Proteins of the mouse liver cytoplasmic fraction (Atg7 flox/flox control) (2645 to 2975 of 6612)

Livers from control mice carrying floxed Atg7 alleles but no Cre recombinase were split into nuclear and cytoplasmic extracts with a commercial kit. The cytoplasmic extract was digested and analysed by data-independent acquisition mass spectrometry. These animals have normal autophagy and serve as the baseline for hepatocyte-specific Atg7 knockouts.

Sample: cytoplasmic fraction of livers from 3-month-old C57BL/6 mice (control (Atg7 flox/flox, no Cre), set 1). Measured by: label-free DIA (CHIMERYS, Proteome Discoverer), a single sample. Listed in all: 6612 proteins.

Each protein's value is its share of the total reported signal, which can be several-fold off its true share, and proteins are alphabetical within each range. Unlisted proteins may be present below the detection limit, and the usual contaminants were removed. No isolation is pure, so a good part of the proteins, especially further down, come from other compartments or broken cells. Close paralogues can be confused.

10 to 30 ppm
Abhd15; Abracl; Acnat2; Afg1l; Akr1b7; Alas1; Alg14; Amdhd2; Ankrd28; Apoc1; Appl2; Bco2; Brox; C1s1; Cask; Casp7; Cd163; Chchd4; Chkb; Chmp4b; Chuk; Cideb; Cnpy3; Coq4; Cox20; Ctif; Ctsf; Cyp2b19.
Cyp7b1; Cyria; Ddrgk1; Dennd10; Dgat1; Dhx30; Dhx58; Dnajb1; Dnajb6; Dnajc2; Dsp; Dtd2; Dtymk; Dusp23; Dysf; Ehd4; Eif2b1; Eif4g3; Elp2; Elp3; Emc6; Emc7; Ermp1; Eva1a; Exoc4; Exoc5; Exoc7; F10.
Fads6; Fhl1; Fn3k; Fn3krp; Fnta; Fxr2; Gadd45gip1; Galns; Get4; Ggact; Glmn; Gmfb; Gna13; Gnl1; Gnpat; Gpaa1; Gpr107; Gpx3; Grb14; H1-5; H2-T23; H2bc7; Hao2; Heatr6; Hkdc1; Hnrnpl; Hs1bp3; Hspa14.
Hspb1; Hspg2; Ibtk; Ifit1; Ilf3; Ist1; Itm2b; Jak1; Kdelr1; Kdsr; Kgd4; Kif1c; Kras; Lamtor1; Lcat; Ldhb; Letmd1; Lifr; Lsm12; Ltn1; Lyrm4; Map2k3; Mgat1; Mlxipl; Mms19; Mob4; Mrpl1; Mrpl10.
Mrpl15; Mrpl16; Mrpl2; Mrpl58; Mrps2; Mrps21; Mrps26; Msi2; Mtif2; Naa35; Nars2; Ndufa3; Ndufa6; Nek7; Nemf; Nipsnap2; Nisch; Nop58; Nr3c1; Nt5c2; Nubpl; Nudcd1; Nutf2; Nxf1; Ogfr; Orm1; Oxr1; Ig gamma-3 chain C region (P03987).
Pam16; Pcmt1; Pcna; Pde3b; Pdzd8; Pex11g; Pex3; Pgghg; Pi4k2a; Pkn2; Pkp2; Pld4; Ppih; Ppip5k2; Ppm1k; Ppp1cb; Ppp1r12a; Ppp1r21; Ppp2r1b; Ppp4c; Ppp4r2; Prorsd1; Psmf1; Ptprc; Purb; Qki; Rab4b; Rapgef4.
Rbks; Rbmx2; Ripk1; Rnmt; Rpap3; Rragc; S100a16; S100a9; Sars2; Sbf1; Scamp1; Sdf4; Serhl; Serpind1; Skic8; Slc25a44; Slco1a4; Snrpd1; Snrpf; Snx27; Spart; Sqle; Srrm1; Srrm2; Srsf6; Stx12; Stx7; Syngr2.
Synj1; Tars3; Tbc1d24; Tbcb; Tefm; Tex2; Tfrc; Thumpd3; Timm8b; Timmdc1; Tmem120a; Tmem256; Tmlhe; Tns2; Tor1aip1; Trappc3; Trappc4; Trmt112; Tsnax; U2surp; Uba5; Ube2j1; Ube2r2; Unc45a; Vars2; Vps11; Vps16; Vps26c.
Vps51; Wasl; Wdr77; Wdr91; Wrnip1; Xpo5; Xrn2; Yif1a; Zbtb8os; Zfyve16; Zpr1; Zyx.

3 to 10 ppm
Abcg8; Acsl3; Aifm2; Ankle2; Appl1; Arhgef7; Asb6; Ascc2; Atg16l1; Atp6v1g1; Bid; Bnip3; C4bpa; Cd2ap; Cda; Chid1; Clec3b; Cmtr1; Cog3; Col14a1; Cpn2; Cryzl1; Dcun1d1; Ddah2; Ddx39a; Ddx42; Dnajc19; Edf1.
Emd; Fam91a1; Fitm2; Gatm; Golga1; Gtf2b; Guf1; Herpud1; Ifi204; Ikbkb; Itgb2; Lamtor2; Lig1; Lsm14a; Mpc1; Mrpl18; Mrpl23; Mrpl32; Mrpl9; Mrps25; Msh6; Mtfr1l; Mvd; Mybbp1a; Necap1; Nmnat1; Nmral1; Nono.
Papss1; Pdcd10; Pgm2l1; Phax; Pigt; Pip4k2b; Plcb3; Pld3; Plpp3; Pml; Ppm1f; Prmt5; Prrc2a; Prxl2b; Psmd10; Puf60; Rab4a; Rbbp4; Rcn2; Retreg3; Rnase4; Rsl1d1; Rufy3; Slc7a2; Snrnp70; Stat2; Stra6l; Stx2.
Tbc1d17; Tbcd; Tm9sf1; Tpm2; Trappc11; Trnt1; Txlna; Ube2v2; Ubr2; Wdr45; Zfp36l1.